Title: Homo sapiens PSAPL1 (Proactivator polypeptide-like 1) [Q6NUJ1]

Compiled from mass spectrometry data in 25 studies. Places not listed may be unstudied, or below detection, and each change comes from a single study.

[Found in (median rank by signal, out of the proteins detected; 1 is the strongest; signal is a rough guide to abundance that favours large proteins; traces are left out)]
- stratum corneum	#190 of 1800 (2 studies, 51 to 320)
- sweat	#320 of 920 (2 studies, 320 to 330)
- epidermis of skin equivalent	#990 of 3700 (1 study)
- arterial media	#460 of 670 (1 study)
- skin	#990 of 2800 (7 studies, 34 to 2400)
- ocular surface	#780 of 1600 (1 study)
- organotypic epidermis	#1800 of 6700 (1 study)
- tear fluid	#1400 of 2700 (2 studies, 1200 to 1600)
- ascending colon	#1600 of 2300 (1 study)
- melanoma	#2300 of 4800 (1 study)
- epithelium overlying fibroblastic foci	#1700 of 2500 (1 study)
- induced hepatocytes	#2900 of 5900 (1 study)
- skin organoid epidermis	#4400 of 7100 (1 study)

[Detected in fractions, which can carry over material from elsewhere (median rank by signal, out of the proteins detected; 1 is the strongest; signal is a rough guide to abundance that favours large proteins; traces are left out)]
- colorectal cancer organoids, culture medium	#410 of 3700 (1 study)
- Caco-2 cells, culture medium	#470 of 2200 (1 study)
- skin, amyloid fibril extract	#490 of 1900 (1 study)

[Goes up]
- extracellular vesicles isolated from human amniotic fluid; term vs second trimester gestation: 11x (n=6)
- induced hepatocytes differentiated from human iPSCs in culture vs human induced pluripotent stem cells; induced hepatocytes vs iPSCs, both control: quantified only in iHep control (n=5)
- decellularized extracellular matrix deposited by iPSC-derived cardiac fibroblasts; pro-fibrotic conditions (no bFGF, higher seeding density) vs control (bFGF): 7.5x (n=3)
- skin tape strips from adults with moderate-to-severe atopic dermatitis, abrocitinib arm; abrocitinib 4 weeks vs before treatment, lesional skin: 2.9x (n=11)